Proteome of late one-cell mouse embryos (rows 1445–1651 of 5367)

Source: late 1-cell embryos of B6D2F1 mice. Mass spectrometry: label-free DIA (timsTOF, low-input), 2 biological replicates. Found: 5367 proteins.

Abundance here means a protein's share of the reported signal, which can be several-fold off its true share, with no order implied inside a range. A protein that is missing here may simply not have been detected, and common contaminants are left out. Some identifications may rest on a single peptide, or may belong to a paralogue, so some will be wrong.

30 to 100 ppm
- Abhd4 – (Lyso)-N-acylphosphatidylethanolamine lipase
- Acot3 – Acyl-coenzyme A thioesterase 3
- Actl6a – Actin-like protein 6A
- Aimp1 – Aminoacyl tRNA synthase complex-interacting multifunctional protein 1
- Akr1b8 – Aldose reductase-related protein 2
- Akt3 – RAC-gamma serine/threonine-protein kinase
- Aldh16a1 – Aldehyde dehydrogenase family 16 member A1
- Alg5 – Dolichyl-phosphate beta-glucosyltransferase
- Amfr – E3 ubiquitin-protein ligase AMFR
- Ap2a1 – AP-2 complex subunit alpha-1
- Ap2s1 – AP-2 complex subunit sigma
- Apmap – Adipocyte plasma membrane-associated protein
- Arl6ip1 – ADP-ribosylation factor-like protein 6-interacting protein 1
- Armc8 – Armadillo repeat-containing protein 8
- Atg12 – Ubiquitin-like protein ATG12
- Atl3 – Atlastin-3
- Atp6v0a1 – V-type proton ATPase 116 kDa subunit a 1
- Atp6v0a2 – V-type proton ATPase 116 kDa subunit a 2
- Bspry – B box and SPRY domain-containing protein
- Camsap3 – Calmodulin-regulated spectrin-associated protein 3
- Capza2 – F-actin-capping protein subunit alpha-2
- Cars2 – Probable cysteine--tRNA ligase, mitochondrial
- Cast – Calpastatin
- Ccndbp1 – Cyclin-D1-binding protein 1
- Ccz1 – Vacuolar fusion protein CCZ1 homolog
- Cdc42bpb – Serine/threonine-protein kinase MRCK beta
- Cdh1 – Cadherin-1
- Cdk2 – Cyclin-dependent kinase 2
- Cdk5rap3 – CDK5 regulatory subunit-associated protein 3
- Cep55 – Centrosomal protein of 55 kDa
- Cgnl1 – Cingulin-like protein 1
- Chmp3 – Charged multivesicular body protein 3
- Chmp5 – Charged multivesicular body protein 5
- Cnot7 – CCR4-NOT transcription complex subunit 7
- Coro1b – Coronin-1B
- Cpsf3 – Cleavage and polyadenylation specificity factor subunit 3
- Daam1 – Disheveled-associated activator of morphogenesis 1
- Dbi – Acyl-CoA-binding protein
- Dcps – m7GpppX diphosphatase
- Dctn3 – Dynactin subunit 3
- Ddt – D-dopachrome decarboxylase
- Ddx5 – Probable ATP-dependent RNA helicase DDX5
- Decr1 – 2,4-dienoyl-CoA reductase [(3E)-enoyl-CoA-producing], mitochondrial
- Derl1 – Derlin-1
- Dnmt3a – DNA (cytosine-5)-methyltransferase 3A
- Dpm1 – Dolichol-phosphate mannosyltransferase subunit 1
- Drg1 – Developmentally-regulated GTP-binding protein 1
- Dync1i2 – Cytoplasmic dynein 1 intermediate chain 2
- Eed – Polycomb protein EED
- Eif2ak4 – eIF-2-alpha kinase GCN2
- Eif3g – Eukaryotic translation initiation factor 3 subunit G
- Eif4e – Eukaryotic translation initiation factor 4E
- Elavl2 – ELAV-like protein 2
- Erlin2 – Erlin-2
- Ermp1 – Endoplasmic reticulum metallopeptidase 1
- Ero1b – ERO1-like protein beta
- Fam98a – Protein FAM98A
- Fbxo38 – F-box only protein 38
- Fkbp1a – Peptidyl-prolyl cis-trans isomerase FKBP1A
- Flii – Protein flightless-1 homolog
- Fxr2 – RNA-binding protein FXR2
- Gale – UDP-glucose 4-epimerase
- Gba1 – Lysosomal acid glucosylceramidase
- Gclm – Glutamate--cysteine ligase regulatory subunit
- Gfer – FAD-linked sulfhydryl oxidase ALR
- Gnas – Guanine nucleotide-binding protein G(s) subunit alpha isoforms short
- Gpx3 – Glutathione peroxidase 3
- Grpel1 – GrpE protein homolog 1, mitochondrial
- Gstp2 – Glutathione S-transferase P 2
- Gtf2a2 – Transcription initiation factor IIA subunit 2
- Hacd3 – Very-long-chain (3R)-3-hydroxyacyl-CoA dehydratase 3
- Hectd3 – E3 ubiquitin-protein ligase HECTD3
- Hibadh – 3-hydroxyisobutyrate dehydrogenase, mitochondrial
- Hid1 – Protein HID1
- Hint1 – Adenosine 5'-monophosphoramidase HINT1
- Hm13 – Signal peptide peptidase
- Hmgb1 – High mobility group protein B1
- Hnrnpm – Heterogeneous nuclear ribonucleoprotein M
- Hsd17b7 – 3-keto-steroid reductase/17-beta-hydroxysteroid dehydrogenase 7
- Jpt1 – Jupiter microtubule associated homolog 1
- Kars1 – Lysine--tRNA ligase
- Kif23 – Kinesin-like protein KIF23
- Kif2a – Kinesin-like protein KIF2A
- Kif2c – Kinesin-like protein KIF2C
- Lamtor2 – Ragulator complex protein LAMTOR2
- Lancl2 – LanC-like protein 2
- Larp1 – La-related protein 1
- Larp4 – La-related protein 4
- Lclat1 – Lysocardiolipin acyltransferase 1
- Lgals3 – Galectin-3
- Lig4 – DNA ligase 4
- Lman1 – Protein ERGIC-53
- Lmna – Prelamin-A/C
- Lrrfip2 – Leucine-rich repeat flightless-interacting protein 2
- Lypla2 – Acyl-protein thioesterase 2
- Map1lc3a – Microtubule-associated protein 1 light chain 3 alpha
- Mapk9 – Mitogen-activated protein kinase 9
- Mat1a – S-adenosylmethionine synthase isoform type-1
- Mat2a – S-adenosylmethionine synthase isoform type-2
- Mff – Mitochondrial fission factor
- Mmab – Corrinoid adenosyltransferase MMAB
- Mpst – 3-mercaptopyruvate sulfurtransferase
- Msh2 – DNA mismatch repair protein Msh2
- Msh6 – DNA mismatch repair protein Msh6
- Mtatp8 – ATP synthase F(0) complex subunit 8
- Mtco1 – Cytochrome c oxidase subunit 1
- Mtnd4 – NADH-ubiquinone oxidoreductase chain 4
- Mtr – Methionine synthase
- Naa10 – N-alpha-acetyltransferase 10
- Naa15 – N-alpha-acetyltransferase 15, NatA auxiliary subunit
- Naca – Nascent polypeptide-associated complex subunit alpha, muscle-specific form
- Ndufc2 – NADH dehydrogenase [ubiquinone] 1 subunit C2
- Necap1 – Adaptin ear-binding coat-associated protein 1
- Nif3l1 – NIF3-like protein 1
- Nono – Non-POU domain-containing octamer-binding protein
- Nploc4 – Nuclear protein localization protein 4 homolog
- Nsun2 – RNA cytosine C(5)-methyltransferase NSUN2
- Nudcd2 – NudC domain-containing protein 2
- Nup54 – Nuclear pore complex protein Nup54
- Nup98 – Nuclear pore complex protein Nup98-Nup96
- Oog2 – Oogenesin-2
- Osbp – Oxysterol-binding protein 1
- Oxsr1 – Serine/threonine-protein kinase OSR1
- Pcm1 – Pericentriolar material 1 protein
- Pde3a – cGMP-inhibited 3',5'-cyclic phosphodiesterase 3A
- Pdpr – Pyruvate dehydrogenase phosphatase regulatory subunit, mitochondrial
- Pdxp – Chronophin
- Pex11b – Peroxisomal membrane protein 11B
- Pex6 – Peroxisomal ATPase PEX6
- Pgm2 – Phosphopentomutase
- Phf1 – PHD finger protein 1
- Pigt – GPI-anchor transamidase component PIGT
- Pitpna – Phosphatidylinositol transfer protein alpha isoform
- Pld3 – 5'-3' exonuclease PLD3
- Plk1 – Serine/threonine-protein kinase PLK1
- Pold1 – DNA polymerase delta catalytic subunit
- Polr2a – DNA-directed RNA polymerase II subunit RPB1
- Ppih – Peptidyl-prolyl cis-trans isomerase H
- Ppp1cc – Serine/threonine-protein phosphatase PP1-gamma catalytic subunit
- Ppp1r16b – Protein phosphatase 1 regulatory inhibitor subunit 16B
- Prodh – Proline dehydrogenase 1, mitochondrial
- Prpf6 – Pre-mRNA-processing factor 6
- Psmd4 – 26S proteasome non-ATPase regulatory subunit 4
- Psmg1 – Proteasome assembly chaperone 1
- Pttg1 – Securin
- Pttg1ip – Pituitary tumor-transforming gene 1 protein-interacting protein
- Rab5b – Ras-related protein Rab-5B
- Rabif – Guanine nucleotide exchange factor MSS4
- Rad23b – UV excision repair protein RAD23 homolog B
- Ranbp9 – Ran-binding protein 9
- Rer1 – Protein RER1
- Rnf141 – RING finger protein 141
- Rnf25 – E3 ubiquitin-protein ligase RNF25
- Rnmt – mRNA cap guanine-N(7) methyltransferase
- Romo1 – Reactive oxygen species modulator 1
- Rpa2 – Replication protein A 32 kDa subunit
- Rpl10a – Large ribosomal subunit protein uL1
- Rpl35a – Large ribosomal subunit protein eL33
- Rps15 – Small ribosomal subunit protein uS19
- Rps17 – Small ribosomal subunit protein eS17
- Rps27l – Small ribosomal subunit protein eS27-like
- Saraf – Store-operated calcium entry-associated regulatory factor
- Sarnp – SAP domain-containing ribonucleoprotein
- Scyl2 – SCY1-like protein 2
- Selenow – Selenoprotein W
- Septin2 – Septin-2
- Set – Protein SET
- Sf3a1 – Splicing factor 3A subunit 1
- Sh3glb1 – Endophilin-B1
- Slc26a2 – Sulfate transporter
- Slc35b2 – Adenosine 3'-phospho 5'-phosphosulfate transporter 1
- Slc45a3 – Solute carrier family 45 member 3
- Smarca5 – SWI/SNF-related matrix-associated actin-dependent regulator of chromatin subfamily A member 5
- Smc1a – Structural maintenance of chromosomes protein 1A
- Snrpa1 – U2 small nuclear ribonucleoprotein A'
- Sorbs2 – Sorbin and SH3 domain-containing protein 2
- Sptbn1 – Spectrin beta chain, non-erythrocytic 1
- Srprb – Signal recognition particle receptor subunit beta
- Ssbp1 – Single-stranded DNA-binding protein, mitochondrial
- Stambp – STAM-binding protein
- Stt3a – Dolichyl-diphosphooligosaccharide--protein glycosyltransferase subunit STT3A
- Stt3b – Dolichyl-diphosphooligosaccharide--protein glycosyltransferase subunit STT3B
- Sub1 – Activated RNA polymerase II transcriptional coactivator p15
- Supv3l1 – ATP-dependent RNA helicase SUPV3L1, mitochondrial
- Tax1bp1 – Tax1-binding protein 1 homolog
- Tcl1b2 – Protein TCL1B2
- Tfe3 – Transcription factor E3
- Tfrc – Transferrin receptor protein 1
- Tln2 – Talin-2
- Trps1 – Zinc finger transcription factor Trps1
- Ttc5 – Tetratricopeptide repeat protein 5
- Uchl3 – Ubiquitin carboxyl-terminal hydrolase isozyme L3
- Ufc1 – Ubiquitin-fold modifier-conjugating enzyme 1
- Ufsp2 – Ufm1-specific protease 2
- Unc79 – Protein unc-79 homolog
- Use1 – Vesicle transport protein USE1
- Vars1 – Valine--tRNA ligase
- Vcan – Versican core protein
- Vdac1 – Non-selective voltage-gated ion channel VDAC1
- Vps45 – Vacuolar protein sorting-associated protein 45
- Vps72 – Vacuolar protein sorting-associated protein 72 homolog
- Vwa8 – von Willebrand factor A domain-containing protein 8
- Wbp2 – WW domain-binding protein 2
- Ybx3 – Y-box-binding protein 3
- Zcchc8 – Zinc finger CCHC domain-containing protein 8
- Znf706 – Zinc finger protein 706
- Zswim3 – Zinc finger SWIM domain-containing protein 3